Title: BAG7 BAG family molecular chaperone regulator 7 in Arabidopsis thaliana [Q9LVA0]

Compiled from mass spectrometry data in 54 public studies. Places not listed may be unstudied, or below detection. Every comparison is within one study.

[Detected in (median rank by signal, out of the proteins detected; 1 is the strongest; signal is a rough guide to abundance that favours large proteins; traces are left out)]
• cultured cells — rank 230 of 3500 (3 studies, 150 to 460)
• root — rank 630 of 5700 (6 studies, 390 to 1200)
• seed — rank 960 of 7800 (1 study)
• cell suspension culture — rank 920 of 4800 (1 study)
• shoot — rank 1000 of 4400 (5 studies, 770 to 1600)
• seedling — rank 1100 of 3900 (14 studies, middle half 1000 to 1400)
• whole plant — rank 1500 of 4800 (4 studies, 860 to 4000)
• leaf — rank 1200 of 3000 (7 studies, 870 to 2800)
• rosette — rank 2100 of 4600 (2 studies, 1500 to 2700)
• dry seed — rank 1800 of 2800 (1 study)
• mature pollen — rank 2300 of 3700 (1 study)

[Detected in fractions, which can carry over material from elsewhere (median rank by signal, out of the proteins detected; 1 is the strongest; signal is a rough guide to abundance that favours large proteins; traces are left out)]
• root, plasma membrane — rank 33 of 4800 (1 study)
• cultured cells, clathrin-coated vesicles — rank 65 of 3400 (1 study)
• chloroplasts — rank 240 of 3700 (1 study)
• leaf nuclei, nuclear extract — rank 200 of 1600 (1 study)
• inflorescence, nuclei-enriched extract — rank 320 of 3200 (1 study)
• leaf, membranes — rank 300 of 1500 (1 study)
• leaf, cell wall — rank 450 of 2300 (1 study)
• seed, polysomes — rank 1300 of 5300 (1 study)

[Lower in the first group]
• Cvi-0 vs Col-0, imbibed seeds, polysomal fraction — seeds of Arabidopsis thaliana accession Cvi-0 vs seeds of Arabidopsis thaliana accession Col-0 — 2.7-fold (n=3)
• gun1-101 clpc1 double mutant (20 days) vs wild type (11 days) — seedlings of Arabidopsis thaliana Col-0 — 1.5-fold (n=3)
• 150 mM NaCl for 2 days vs untreated, in Col-0 — seedlings of Arabidopsis thaliana Col-0 — 2.8-fold (n=3)
• nitrogen starvation vs control with nitrogen, in atg5 knockout — Arabidopsis thaliana plants — 4.8-fold (n=4)
• nitrogen starvation vs control with nitrogen, in atg7 knockout — Arabidopsis thaliana plants — 6.1-fold (n=4)
• nitrogen starvation vs control with nitrogen, in atg8 nine-gene mutant — Arabidopsis thaliana plants — 4.1-fold (n=4)

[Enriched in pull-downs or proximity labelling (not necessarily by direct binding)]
• SPL-GFP anti-GFP pull-down vs input — anti-GFP pull-downs from nuclear extracts of induced inflorescences of Arabidopsis thaliana pSPL:SPL-GFP pAP1:AP1-GR ap1 cal plants at 9 days after induction vs nuclear extracts of induced inflorescences of Arabidopsis thaliana pSPL:SPL-GFP pAP1:AP1-GR ap1 cal plants at 9 days after induction — 4.7-fold (n=4)
• FUL-GFP pull-down vs control anti-GFP IP without FUL-GFP — anti-GFP immunoprecipitates from nuclei of inflorescence meristems of Arabidopsis thaliana 35S:AP1-GR ap1 cal plants — quantified only in IM FUL-GFP IP (n=2)
• FUL-GFP pull-down vs control anti-GFP IP without FUL-GFP — anti-GFP immunoprecipitates from nuclei of stage 12-16 pistils of Arabidopsis thaliana — quantified only in Pistil FUL-GFP IP (n=3)
• TPLATE-GFP pull-down vs Col-0 control — anti-GFP pull-downs from 4-day-old Arabidopsis thaliana seedlings — quantified only in TPLATE-GFP (n=3)
• TPLATE-SWM-GFP pull-down vs Col-0 control — anti-GFP pull-downs from 4-day-old Arabidopsis thaliana seedlings — quantified only in TPLATE-SWM-GFP (n=3)
• GFP-FREE1 pull-down vs GFP alone — anti-GFP pull-downs from Arabidopsis thaliana seedlings — quantified only in GFP-FREE1 (n=3)
• TurboID-YFP-LTI6b pull-down vs untagged rhm1-1 background — streptavidin pull-downs from biotin-treated rhm1-1 mutant seedlings expressing TurboID-YFP-LTI6b vs streptavidin pull-downs from biotin-treated rhm1-1 mutant seedlings without TurboID construct — 6.2-fold (n=3)
• ERC1-TurboID pull-down vs TurboID alone — streptavidin pull-downs of biotinylated proteins from Arabidopsis thaliana seedlings expressing TurboID — 2.2-fold (n=3)

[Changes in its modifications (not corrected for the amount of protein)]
• K167 ubiquitination (K-ε-GG) (Q9LVA0): dexamethasone (10 µM, 6 h, VND7 induction) vs mock, in VND7-VP16-GR line — 10-day-old Arabidopsis thaliana seedlings — 5.5-fold lower (n=4)
• S272 and/or S273 phosphorylation (Q9LVA0): phosphate vs phosphate-starved — Arabidopsis thaliana suspension cell cultures — 5.3-fold lower (n=4)